**rpl23 – Large ribosomal subunit protein uL23 in Methanococcus maripaludis**

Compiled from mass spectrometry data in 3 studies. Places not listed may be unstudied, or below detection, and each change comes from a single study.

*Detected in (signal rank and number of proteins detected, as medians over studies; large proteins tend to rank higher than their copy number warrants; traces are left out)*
* cultured cells (Methanococcus maripaludis with Desulfovibrio vulgaris) [#200 of 3000 (1 study)]
* cultured cells [#260 of 730 (3 studies, 67 to 330)]

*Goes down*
* HR2 coculture sample 300 vs ancestral coculture [syntrophic coculture of Methanococcus maripaludis and Desulfovibrio vulgaris]: 1.7-fold (n=5)
* HR2 coculture sample 1000 vs ancestral coculture [syntrophic coculture of Methanococcus maripaludis and Desulfovibrio vulgaris]: 2.7-fold (n=5)